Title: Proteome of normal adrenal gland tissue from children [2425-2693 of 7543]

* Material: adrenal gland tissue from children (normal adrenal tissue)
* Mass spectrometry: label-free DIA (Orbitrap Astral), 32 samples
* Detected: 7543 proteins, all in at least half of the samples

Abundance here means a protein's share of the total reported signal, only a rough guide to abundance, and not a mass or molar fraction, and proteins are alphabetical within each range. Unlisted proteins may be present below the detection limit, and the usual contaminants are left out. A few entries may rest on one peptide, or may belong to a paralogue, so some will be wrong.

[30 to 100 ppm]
* Aladin (AAAS)
* ATP-binding cassette sub-family D member 3 (ABCD3)
* Phosphatidylserine lipase ABHD16A (ABHD16A)
* Golgi resident protein GCP60 (ACBD3)
* Acireductone dioxygenase (ADI1)
* Proteasomal ubiquitin receptor ADRM1 (ADRM1)
* Afamin (AFM)
* Alkyldihydroxyacetonephosphate synthase, peroxisomal (AGPS)
* CD166 antigen (ALCAM)
* Alpha-1,3/1,6-mannosyltransferase ALG2 (ALG2)
* E3 ubiquitin-protein ligase AMFR (AMFR)
* Ankyrin-3 (ANK3)
* Anoctamin-6 (ANO6)
* Apolipoprotein A-II (APOA2)
* Brefeldin A-inhibited guanine nucleotide-exchange protein 2 (ARFGEF2)
* Activating signal cointegrator 1 complex subunit 2 (ASCC2)
* Arginyl-tRNA--protein transferase 1 (ATE1)
* V-type proton ATPase subunit H (ATP6V1H)
* BPTF-associated chromatin complex component 1 (BACC1)
* BAG family molecular chaperone regulator 3 (BAG3)
* Brain acid soluble protein 1 (BASP1)
* Bromodomain-containing protein 4 (BRD4)
* Bystin (BYSL)
* Complement C2 (C2)
* UPF0598 protein C8orf82 (C8orf82)
* Macrophage-capping protein (CAPG)
* Coiled-coil domain-containing protein 6 (CCDC6)
* Coiled-coil domain-containing protein 9 (CCDC9)
* Endosialin (CD248)
* Cadherin-11 (CDH11)
* Cadherin-5 (CDH5)
* CDP-diacylglycerol--inositol 3-phosphatidyltransferase (CDIPT)
* Putative inactive carboxylesterase 4 (CES1P1)
* Cilia- and flagella-associated protein 99 (CFAP99)
* Complement factor I (CFI)
* Protein cholesin (CHLSN)
* Charged multivesicular body protein 3 (CHMP3)
* Charged multivesicular body protein 7 (CHMP7)
* Mitochondrial disaggregase (CLPB)
* UMP-CMP kinase 2, mitochondrial (CMPK2)
* CCR4-NOT transcription complex subunit 2 (CNOT2)
* CCR4-NOT transcription complex subunit 9 (CNOT9)
* Protein canopy homolog 3 (CNPY3)
* Collagen alpha-1(XVI) chain (COL16A1)
* Collagen alpha-2(V) chain (COL5A2)
* Collagen alpha-1(VIII) chain (COL8A1)
* Coronin-2B (CORO2B)
* Carboxypeptidase B (CPB1)
* Carboxypeptidase D (CPD)
* Cleavage and polyadenylation specificity factor subunit 1 (CPSF1)
* Cyclic AMP-responsive element-binding protein 1 (CREB1)
* Cold shock domain-containing protein E1 (CSDE1)
* Cysteine and glycine-rich protein 2 (CSRP2)
* Cytohesin-1 (CYTH1)
* D-2-hydroxyglutarate dehydrogenase, mitochondrial (D2HGDH)
* Disheveled-associated activator of morphogenesis 2 (DAAM2)
* Small ribosomal subunit protein mS29 (DAP3)
* Aspartate--tRNA ligase, mitochondrial (DARS2)
* DAZ-associated protein 1 (DAZAP1)
* Dephospho-CoA kinase domain-containing protein (DCAKD)
* Dynactin subunit 3 (DCTN3)
* Phospholipase DDHD1 (DDHD1)
* Probable ATP-dependent RNA helicase DDX47 (DDX47)
* Protein diaphanous homolog 1 (DIAPH1)
* Protein diaphanous homolog 2 (DIAPH2)
* Disks large homolog 1 (DLG1)
* Dolichol-phosphate mannosyltransferase subunit 3 (DPM3)
* Desmoplakin (DSP)
* EGF-containing fibulin-like extracellular matrix protein 1 (EFEMP1)
* EMILIN-2 (EMILIN2)
* Endoglin (ENG)
* Gamma-enolase (ENO2)
* Endoplasmic reticulum aminopeptidase 2 (ERAP2)
* F-box only protein 22 (FBXO22)
* Fermitin family homolog 1 (FERMT1)
* FH1/FH2 domain-containing protein 1 (FHOD1)
* Peptidyl-prolyl cis-trans isomerase FKBP11 (FKBP11)
* Ketosamine-3-kinase (FN3KRP)
* Far upstream element-binding protein 3 (FUBP3)
* Plasma alpha-L-fucosidase (FUCA2)
* Frataxin, mitochondrial (FXN)
* FYVE and coiled-coil domain-containing protein 1 (FYCO1)
* Galactocerebrosidase (GALC)
* Transcriptional repressor p66-alpha (GATAD2A)
* Transcriptional repressor p66-beta (GATAD2B)
* GRIP and coiled-coil domain-containing protein 1 (GCC1)
* ADP-ribosylation factor-binding protein GGA1 (GGA1)
* Golgin subfamily A member 1 (GOLGA1)
* Golgin subfamily B member 1 (GOLGB1)
* Phosphatidylinositol-glycan-specific phospholipase D (GPLD1)
* E3 ubiquitin-protein ligase HECTD3 (HECTD3)
* Adenosine 5'-monophosphoramidase HINT1 (HINT1)
* Huntingtin-interacting protein 1-related protein (HIP1R)
* Hydroxymethylglutaryl-CoA lyase, mitochondrial (HMGCL)
* High mobility group nucleosome-binding domain-containing protein 5 (HMGN5)
* Heme oxygenase 1 (HMOX1)
* Histamine N-methyltransferase (HNMT)
* 3-keto-steroid reductase/17-beta-hydroxysteroid dehydrogenase 7 (HSD17B7)
* Voltage-gated hydrogen channel 1 (HVCN1)
* Interferon-induced 35 kDa protein (IFI35)
* Antiviral innate immune response effector IFIT1 (IFIT1)
* NF-kappa-B essential modulator (IKBKG)
* 2-hydroxyacyl-CoA lyase 2 (ILVBL)
* Integrin alpha-V (ITGAV)
* Inositol 1,4,5-trisphosphate-gated calcium channel ITPR3 (ITPR3)
* Protein jagunal homolog 1 (JAGN1)
* Lysine-specific demethylase 3B (KDM3B)
* 3-ketodihydrosphingosine reductase (KDSR)
* KH domain-containing, RNA-binding, signal transduction-associated protein 3 (KHDRBS3)
* Importin subunit alpha-7 (KPNA6)
* Leucyl-cystinyl aminopeptidase (LNPEP)
* Low-density lipoprotein receptor-related protein 11 (LRP11)
* Leucine-rich repeat-containing protein 57 (LRRC57)
* U6 snRNA-associated Sm-like protein LSm4 (LSM4)
* Lipolysis-stimulated lipoprotein receptor (LSR)
* Lysosomal alpha-mannosidase (MAN2B1)
* Alpha-mannosidase 2C1 (MAN2C1)
* Mitogen-activated protein kinase 9 (MAPK9)
* Mapk-regulated corepressor-interacting protein 1 (MCRIP1)
* Homeobox protein Meis1 (MEIS1)
* Molybdate-anion transporter (MFSD5)
* Transport and Golgi organization protein 1 homolog (MIA3)
* Alternative protein MKKS (MKKS)
* Multimerin-2 (MMRN2)
* Adenylyltransferase and sulfurtransferase MOCS3 (MOCS3)
* DNA-3-methyladenine glycosylase (MPG)
* Large ribosomal subunit protein uL2m (MRPL2)
* Large ribosomal subunit protein mL37 (MRPL37)
* Small ribosomal subunit protein uS17m (MRPS17)
* Ribosome-recycling factor, mitochondrial (MRRF)
* Cytochrome c oxidase subunit 1 (MT-CO1)
* NADH-ubiquinone oxidoreductase chain 5 (MT-ND5)
* Monofunctional C1-tetrahydrofolate synthase, mitochondrial (MTHFD1L)
* Myotubularin (MTM1)
* Myb-binding protein 1A (MYBBP1A)
* Nuclear cap-binding protein subunit 1 (NCBP1)
* Nuclear cap-binding protein subunit 2 (NCBP2)
* NADH dehydrogenase [ubiquinone] 1 alpha subcomplex subunit 3 (NDUFA3)
* NADH dehydrogenase [ubiquinone] 1 beta subcomplex subunit 3 (NDUFB3)
* NADH dehydrogenase [ubiquinone] 1 beta subcomplex subunit 5, mitochondrial (NDUFB5)
* NADH dehydrogenase [ubiquinone] 1 subunit C2 (NDUFC2)
* Negative elongation factor B (NELFB)
* Cysteine desulfurase (NFS1)
* Nuclear transcription factor Y subunit beta (NFYB)
* Peptide-N(4)-(N-acetyl-beta-glucosaminyl)asparagine amidase (NGLY1)
* Neuropilin-2 (NRP2)
* RNA cytosine C(5)-methyltransferase NSUN2 (NSUN2)
* 5'-nucleotidase domain-containing protein 1 (NT5DC1)
* U8 snoRNA-decapping enzyme (NUDT16)
* Acyl-coenzyme A diphosphatase NUDT19 (NUDT19)
* Protein numb homolog (NUMB)
* Nuclear pore complex protein Nup133 (NUP133)
* Nuclear pore complex protein Nup85 (NUP85)
* Nuclear pore complex protein Nup88 (NUP88)
* Outer dynein arm-docking complex subunit 3 (ODAD3)
* Protein OS-9 (OS9)
* Oxysterol-binding protein-related protein 9 (OSBPL9)
* Proteasomal ATPase-associated factor 1 (PAAF1)
* Bifunctional 3'-phosphoadenosine 5'-phosphosulfate synthase 1 (PAPSS1)
* Pre-B-cell leukemia transcription factor 1 (PBX1)
* Pterin-4-alpha-carbinolamine dehydratase (PCBD1)
* PEST proteolytic signal-containing nuclear protein (PCNP)
* Ethanolamine-phosphate cytidylyltransferase (PCYT2)
* PDZ and LIM domain protein 4 (PDLIM4)
* Sister chromatid cohesion protein PDS5 homolog B (PDS5B)
* Peroxisomal targeting signal 1 receptor (PEX5)
* Phosphorylase b kinase regulatory subunit beta (PHKB)
* GPI ethanolamine phosphate transferase 2, catalytic subunit (PIGG)
* GPI-anchor transamidase (PIGK)
* Phosphatidylinositol 3-kinase catalytic subunit type 3 (PIK3C3)
* Phosphatidylinositol transfer protein alpha isoform (PITPNA)
* 1-phosphatidylinositol 4,5-bisphosphate phosphodiesterase gamma-1 (PLCG1)
* Pleckstrin homology domain-containing family O member 2 (PLEKHO2)
* Phospholipid scramblase 4 (PLSCR4)
* Probable thioesterase PNKD (PNKD)
* Bifunctional polynucleotide phosphatase/kinase (PNKP)
* Protein phosphatase 1 regulatory subunit 12C (PPP1R12C)
* Protein phosphatase 1 regulatory subunit 3G (PPP1R3G)
* Serine/threonine-protein phosphatase 5 (PPP5C)
* Protein kinase C alpha type (PRKCA)
* U4/U6 small nuclear ribonucleoprotein Prp3 (PRPF3)
* Peroxiredoxin-like 2A (PRXL2A)
* Proteasome activator complex subunit 3 (PSME3)
* Prostaglandin reductase 3 (PTGR3)
* Peroxidasin homolog (PXDN)
* Ras-related protein Rab-12 (RAB12)
* Geranylgeranyl transferase type-2 subunit beta (RABGGTB)
* Ral GTPase-activating protein subunit beta (RALGAPB)
* RNA-binding protein 4B (RBM4B)
* RNA-binding protein 8A (RBM8A)
* ATP-dependent DNA helicase Q1 (RECQL)
* All-trans-retinol 13,14-reductase (RETSAT)
* RILP-like protein 2 (RILPL2)
* E3 ubiquitin-protein ligase RNF31 (RNF31)
* Rho-associated protein kinase 2 (ROCK2)
* Ribosomal protein S6 kinase alpha-3 (RPS6KA3)
* Secretory carrier-associated membrane protein 2 (SCAMP2)
* Selenocysteine lyase (SCLY)
* Retinoid-inducible serine carboxypeptidase (SCPEP1)
* Secernin-1 (SCRN1)
* Syntenin-1 (SDCBP)
* Nucleoporin SEH1 (SEH1L)
* Thioredoxin reductase-like selenoprotein T (SELENOT)
* Kallistatin (SERPINA4)
* Serpin B8 (SERPINB8)
* Histone-lysine N-methyltransferase SETD7 (SETD7)
* SH3 and PX domain-containing protein 2B (SH3PXD2B)
* Sedoheptulokinase (SHPK)
* Superkiller complex protein 2 (SKIC2)
* Sodium-dependent phosphate transporter 2 (SLC20A2)
* Solute carrier family 25 member 33 (SLC25A33)
* Choline transporter-like protein 1 (SLC44A1)
* Stromal membrane-associated protein 2 (SMAP2)
* SWI/SNF-related matrix-associated actin-dependent regulator of chromatin subfamily A member 4 (SMARCA4)
* Synaptosomal-associated protein 29 (SNAP29)
* SNARE-associated protein Snapin (SNAPIN)
* Signal peptidase complex subunit 2 (SPCS2)
* Cytospin-A (SPECC1L)
* Maspardin (SPG21)
* Spectrin beta chain, non-erythrocytic 2 (SPTBN2)
* Squalene monooxygenase (SQLE)
* Signal transducing adapter molecule 2 (STAM2)
* STAM-binding protein (STAMBP)
* Serine/threonine-protein kinase 24 (STK24)
* Protein SGT1 homolog (SUGT1)
* SUN domain-containing protein 2 (SUN2)
* Transcription elongation factor SPT6 (SUPT6H)
* Sushi domain-containing protein 2 (SUSD2)
* Supervillin (SVIL)
* TBC1 domain family member 15 (TBC1D15)
* Transducin beta-like protein 3 (TBL3)
* TRPM8 channel-associated factor 1 (TCAF1)
* Thrombospondin-3 (THBS3)
* THO complex subunit 3 (THOC3)
* Thrombospondin type-1 domain-containing protein 4 (THSD4)
* Mitochondrial import inner membrane translocase subunit Tim29 (TIMM29)
* Transmembrane 9 superfamily member 3 (TM9SF3)
* Protein kish-A (TMEM167A)
* Transmembrane protein 192 (TMEM192)
* Transmembrane protein 263 (TMEM263)
* Trimethyllysine dioxygenase, mitochondrial (TMLHE)
* Tripartite motif-containing protein 3 (TRIM3)
* Pseudouridylate synthase TRUB1 (TRUB1)
* Tetratricopeptide repeat protein 1 (TTC1)
* Gamma-tubulin complex component 2 (TUBGCP2)
* Dolichyl-diphosphooligosaccharide--protein glycosyltransferase subunit TUSC3 (TUSC3)
* Twinfilin-1 (TWF1)
* Uveal autoantigen with coiled-coil domains and ankyrin repeats (UACA)
* Ubiquitin-like modifier-activating enzyme 7 (UBA7)
* Ubiquitin conjugation factor E4 A (UBE4A)
* Ubiquinol-cytochrome c reductase complex assembly factor 2 (UQCC2)
* Guanine nucleotide exchange factor VAV2 (VAV2)
* Prefoldin subunit 3 (VBP1)
* Vascular endothelial growth factor B (VEGFB)
* Intermembrane lipid transfer protein VPS13D (VPS13D)
* Vacuolar protein sorting-associated protein 16 homolog (VPS16)
* Vacuolar protein sorting-associated protein 26C (VPS26C)
* Vacuolar protein-sorting-associated protein 36 (VPS36)
* Vacuolar protein sorting-associated protein 8 homolog (VPS8)
* WASH complex subunit 5 (WASHC5)
* WW domain-binding protein 2 (WBP2)
* WD repeat and FYVE domain-containing protein 1 (WDFY1)
* WD repeat-containing protein 11 (WDR11)
* WD repeat-containing protein 37 (WDR37)
* Exportin-T (XPOT)
* Synaptobrevin homolog YKT6 (YKT6)
* Zinc finger CCCH domain-containing protein 11A (ZC3H11A)
* Zinc finger protein 512 (ZNF512)
* Zinc finger protein 638 (ZNF638)